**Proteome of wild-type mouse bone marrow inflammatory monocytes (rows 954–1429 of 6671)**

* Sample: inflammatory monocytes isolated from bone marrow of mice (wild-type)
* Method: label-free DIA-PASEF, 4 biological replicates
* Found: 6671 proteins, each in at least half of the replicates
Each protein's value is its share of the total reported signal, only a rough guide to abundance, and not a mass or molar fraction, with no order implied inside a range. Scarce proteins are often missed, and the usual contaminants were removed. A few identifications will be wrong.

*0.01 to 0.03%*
Abcb7; Abhd12; Abracl; Acaa1a; Acaca; Acap2; Acat2; Acbd3; Acot11; Acox3; Adam10; Adh5; Adnp; Adprh; Afg3l2; Ahcyl2; Aimp2; Ak3; Akap8; Aldh16a1; Aldh4a1; Aldh9a1; Alox5ap; Amdhd2; Anp32e; Ap1g1; Ap2a1.
Ap3b1; Apeh; Arhgap30; Arid1a; Arih1; Arl6ip1; Arl6ip5; Arpc4; Arpc5; Arpc5l; Arrb1; Asah1; Asap1; Atad1; Atl3; Atp1a2; Atp2b1; Atp5f1d; Atp6v0d1; Atp6v1b1; Atp6v1e1; Atp6v1g1; Atxn2l; B2m; Bax; Baz1a; Baz1b.
Bclaf1; Bloc1s5; Bola2; Bphl; Bri3bp; Btk; Bub3; Cab39l; Calu; Cand1; Capn1; Casp1; Cat; Ccar2; Ccdc25; Ccdc47; Ccdc9; Cd300a; Cdc37; Cdc5l; Cdk4; Cebpb; Cggbp1; Chaf1b; Cherp; Chmp1b1; Cisd1.
Ckm; Clip1; Clptm1; Cmpk2; Cnp; Cnpy2; Cnpy3; Cops4; Cox5a; Cox6c; Cpne1; Cpox; Crlf3; Csnk2a1; Ctbp1; Ctnnbl1; Cul2; Cyth4; Dcaf8; Dctn2; Dctpp1; Dcun1d1; Ddx1; Ddx19a; Ddx23; Ddx39a; Ddx46.
Ddx6; Dera; Dhrs4; Diaph2; Dnajb1; Dnajc3; Dok3; Dpp3; Dpp9; Dtymk; Dync1li1; Ear1; Ebp; Echs1; Edc3; Eed; Eef1b; Eef1e1; Ehbp1l1; Ehd3; Ehd4; Eif2s2; Eif3j1/Eif3j2; Eif3l; Eif3m; Eif4g2; Elavl1.
Elob; Emb; Erap1; Erh; Erlec1; Erlin1; Ero1a; Ero1b; Etf1; Etfdh; Evl; Ewsr1; Exoc1; Faf1; Fam114a2; FAM120A; Fdps; Fga; Fgg; Fhod1; Fkbp15; Fkbp3; Fkbp5; Fmr1; Frg1; Gak; Galns.
Galnt1; Gar1; Gcn1; Gfpt1; Glrx3; Gm20431; Gm21992; Gmds; Gmpr2; Gnb1; Gng5; Got1; Gp1bb; Gpd2; Gpsm3; Grk2; Grpel1; Gtf2f2; H6pd; Hadh; Hars1; Hcfc1; Hells; Hk2; Hmox2; Hpf1; Hprt1.
Htatip2; Ifi204; Ifi30; Ifitm3; Ighm; Igsf6; Immt; Inf2; Irf2; Isyna1; Itgal; Itpr1; Itsn2; Jpt2; Kcnab2; Kdm1a; Kdm3b; Kifc1; Lamp1; Lancl1; Lap3; Larp7; Lgals3bp; Limd2; Lmbrd2; Lmf2; Lrch4.
Lrpprc; Luc7l; Lypla2; Lzic; Mapkapk3; Max; Maz; Mbnl3; Mdh1; Memo1; Mepce; Mfap1a/Mfap1b; Mogs; Mpc1; Mpeg1; Mrpl1; Mrps34; Mta1; Mta3; Mtmr3; Myh4; Myl1; Naa50; Naca; Nagpa; Nampt; Nans.
Nap1l1; Naxe; Ncaph; Ncln; Ndufa13; Ndufa5; Ndufa6; Ndufa9; Ndufab1; Ndufb4; Ndufb5; Ndufb7; Ndufc2; Ndufs3; Nfu1; Nhsl2; Niban2; Nmt1; Nomo1; Nop2; Npepl1; Nploc4; Nrdc; Nudcd2; Nudt5; Nup35; Nup54.
Nup98; Oxr1; Pabpc4; Pacsin2; Paics; Park7; Pask; Pccb; Pcmt1; Pcyox1; Pdlim5; Pdxk; Pelp1; Pfdn6; Pgls; Phpt1; Pik3cd; Pkn1; Plaa; Plek; Plin3; Plxnb2; Pnpt1; Pold1; Polr2h; Ppa1; Ppbp.
Ppif; Ppih; Ppm1g; Ppp2cb/Ppp2ca; Ppp2r5a; Ppp3ca; Pqbp1; Pram1; Prcp; Prdx6; Prep; Prkar1a; Prpf19; Prpf4; Prpf6; Prr12; Prrc2c; Prss34; Psip1; Psma5; Psmb10; Psmb2; Psmc2; Psmd12; Psmd9; Pspc1; Pstpip1.
Pstpip2; Ptgr1; Ptpn11; Ptpn7; Ptrh2; Puf60; Pum3; Pura; Pvalb; Pxn; Pycr2; Pycr3; Pygb; QNG1; Rab10; Rab27a; Rab44; Rab5c; Rab6a; Rab7a; Rad21; Ralb; Ranbp2; Ranbp3; Rap1b; Rasa3; Riox2.
Ripk3; Rnaseh2c; Rock1; Rock2; Rpa1; Rpa2; Rpia; Rpl22l1; Rpl24; Rpl29; Rpl9; Rps15; Rps28; Rps7; Rps8; Rtf2; Ruvbl1; S100a6; Sae1; Safb; Safb2; Samm50; Sarnp; Sars1; Sbds; Scamp2; Scp2.
Sdcbp; Sec11a; Sec22b; Sec23a; Sec23ip; Sec62; Selplg; Serf2; Sf3b5; Sfxn1; Sh3bgrl; Sin3a; Sirpa; Slc16a3; Slc25a1; Slc25a24; Slc3a2; Sltm; Smap1; Smarca2; Smarcb1; Smarce1; Smc2; Smndc1; Snrnp40; Snrpa; Snrpa1.
Snx6; Son; Sort1; Sp100; Spag7; Spcs1; Sptlc1; Stag2; Stat3; Stk4; Stub1; Stx18; Stx7; Stxbp2; Sumo1; Sumo2; Sumo3; Supt5h; Supt6h; Sympk; Tap2; Tbcd; Tcea1; Tcof1; Thoc6; Thop1; Tm9sf2.
Tmed3; Tmed4; Tmed7; Tmem214; Tmx3; Tomm34; Trappc1; Treml1; Trip12; Trir; Trmt2a; Tsnax; Ttc1; Txlna; U2af1; Uap1l1; Ubap2l; Ube2k; Ube2m; Ube3a; Ubxn1; Unc13d; Uqcrc1; Uqcrq; Urod; Uso1; Usp14.
Usp7; Usp9x; Vps26a; Vps4b; Vsir; Wdr43; Wdr45b; Wdr77; Wdr82; Xab2; Ybx1; Ybx3; Ywhah; Ywhaq; Znf207; Znf22; Znf593.